A8K7F6 – cDNA FLJ78244, highly similar to Homo sapiens eukaryotic translation initiation factor 4A, isoform 1 (EIF4A1), mRNA in Homo sapiens

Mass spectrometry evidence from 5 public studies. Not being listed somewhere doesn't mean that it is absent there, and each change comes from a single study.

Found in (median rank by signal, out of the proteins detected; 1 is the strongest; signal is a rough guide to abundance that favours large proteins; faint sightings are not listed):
• T2 cells — no. 200 of 4700 (1 study)
• craniopharyngioma — no. 240 of 5300 (1 study)
• liver microtissues — no. 360 of 1300 (1 study)
• blood platelets — no. 1100 of 4100 (1 study)

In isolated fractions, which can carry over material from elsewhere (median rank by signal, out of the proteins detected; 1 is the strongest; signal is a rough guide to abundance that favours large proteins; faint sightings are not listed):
• monocyte-derived macrophages, cell surface — no. 150 of 890 (1 study)